# vma7 (V-type proton ATPase subunit F), Schizosaccharomyces pombe

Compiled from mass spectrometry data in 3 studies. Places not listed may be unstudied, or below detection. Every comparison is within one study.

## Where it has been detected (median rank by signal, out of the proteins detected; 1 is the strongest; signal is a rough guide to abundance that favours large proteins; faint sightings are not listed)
- cultured cells — no. 1300 of 2400 (2 studies, 1000 to 1600)

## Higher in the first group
- Schizosaccharomyces pombe whole-cell lysates | phosphate-free medium for 12 h vs before starvation | 1.5x
- Schizosaccharomyces pombe whole-cell lysates | phosphate-free medium for 24 h vs before starvation | 1.7x